LOC_Os10g39260 – Eukaryotic aspartyl protease family protein, expressed, Oryza sativa

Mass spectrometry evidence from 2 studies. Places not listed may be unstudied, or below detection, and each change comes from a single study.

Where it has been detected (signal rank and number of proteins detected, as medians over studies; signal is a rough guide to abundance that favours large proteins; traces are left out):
leaf (Oryza sativa with Magnaporthe oryzae) | rank 140 of 2300 (1 study)
leaf (Oryza sativa with Schizotetranychus oryzae) | rank 280 of 510 (1 study)

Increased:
leaves of greenhouse-grown Oryza sativa cv. Nipponbare plants; Schizotetranychus oryzae infestation vs control: 4× (n=3)